Chromatin lysate proteins of human BLaER1 cells 6 h after estradiol induction of transdifferentiation versus uninduced cells

BLaER1 leukemic pre-B cells express a CEBPA-estrogen receptor fusion. Beta-estradiol, given with IL-3 and CSF-1, activates the fusion and starts conversion into macrophage-like cells. Here cells 6 h after induction are compared with uninduced cells, both pre-treated with DMSO vehicle. The material is formaldehyde-crosslinked, sonicated chromatin lysate digested by protein aggregation capture.

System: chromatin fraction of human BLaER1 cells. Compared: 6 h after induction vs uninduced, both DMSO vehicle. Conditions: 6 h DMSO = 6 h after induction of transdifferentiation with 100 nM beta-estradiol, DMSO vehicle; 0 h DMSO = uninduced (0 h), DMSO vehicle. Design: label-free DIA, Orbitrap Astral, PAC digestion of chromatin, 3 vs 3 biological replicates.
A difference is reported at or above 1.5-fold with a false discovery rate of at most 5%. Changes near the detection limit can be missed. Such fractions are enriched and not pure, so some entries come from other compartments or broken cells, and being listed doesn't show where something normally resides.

Of 4435 proteins compared, 5 were higher and 20 lower in “6 h DMSO” than in “0 h DMSO”.

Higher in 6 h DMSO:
• PSAP — 4.4x, 3/3 agree, q=0.007
• RBM38 — 4.2x, 3/3 agree, q=0.005
• PLEK — 3.6x, 3/3 agree, q=0.03
• SNCA — 2.9x, 3/3 agree, q=0.03
• COX6C — 2.4x, 3/3 agree, q=0.03

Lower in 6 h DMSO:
• CEBPA — 2.2x, 3/3 agree, q=0.007

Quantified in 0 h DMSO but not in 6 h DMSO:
• RAB33B — 3/3 replicates
• SLC25A4 — 3/3 replicates
• HMBS — 3/3 replicates
• ARL4C — 3/3 replicates
• RBM45 — 3/3 replicates
• FBXL12 — 3/3 replicates
• MARCHF5 — 3/3 replicates
• MYB — 3/3 replicates
• UTP11 — 3/3 replicates
• NIBAN3 — 3/3 replicates
• RABL3 — 3/3 replicates
• PTAR1 — 3/3 replicates
• FCF1 — 3/3 replicates
• CASP6 — 3/3 replicates
• PARP10 — 3/3 replicates
• PRKAB1 — 3/3 replicates
• ZMAT2 — 3/3 replicates
• LONP2 — 3/3 replicates
• LIG4 — 3/3 replicates

Early gains include prosaposin, pleckstrin and alpha-synuclein. The transcription factor MYB and several ribosome-biogenesis factors are not detected after induction. The CEBPA signal probably includes the estradiol-responsive fusion protein, so its drop need not reflect endogenous CEBPA.